# Fibronectin (FN1) in Gallus gallus

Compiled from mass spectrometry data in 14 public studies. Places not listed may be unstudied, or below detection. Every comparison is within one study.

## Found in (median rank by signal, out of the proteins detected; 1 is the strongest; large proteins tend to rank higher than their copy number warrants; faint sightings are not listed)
* bursa of Fabricius (Gallus gallus with Reticuloendotheliosis virus) — #14 of 5600 (1 study)
* embryonic fibroblasts — #26 of 2300 (1 study)
* blood plasma — #48 of 410 (2 studies, 43 to 53)
* chondrogenic micromass culture — #280 of 5900 (1 study)
* DF-1 cells (Gallus gallus with Infectious bursal disease virus) — #220 of 2900 (1 study)
* DF-1 cells — #230 of 2800 (1 study)
* egg yolk — #73 of 110 (1 study)
* midbrain — #550 of 5800 (1 study)
* skeletal muscle — #430 of 1000 (1 study)
* liver — #800 of 3300 (2 studies, 590 to 1000)
* brain — #1500 of 6300 (1 study)
* breast muscle — #900 of 1300 (1 study)

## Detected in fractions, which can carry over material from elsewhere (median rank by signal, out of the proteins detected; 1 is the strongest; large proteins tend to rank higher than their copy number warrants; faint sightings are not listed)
* egg yolk, extracellular vesicles — #68 of 490 (1 study)

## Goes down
* chondrogenic micromass cultures from chicken embryonic limb bud chondroprogenitor cells | day 15 vs day 1 of chondrogenic culture | 3.6× (n=3)
* chondrogenic micromass cultures from chicken embryonic limb bud chondroprogenitor cells | day 6 vs day 1 of chondrogenic culture | 2.6× (n=3)

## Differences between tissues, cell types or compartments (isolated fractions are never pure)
* Gallus gallus embryo cells | migrasomes (collagen) vs cell body | 3.5× higher (n=3)
* Gallus gallus embryo cells | migrasomes (trypsin) vs cell body | 2.8× higher (n=2)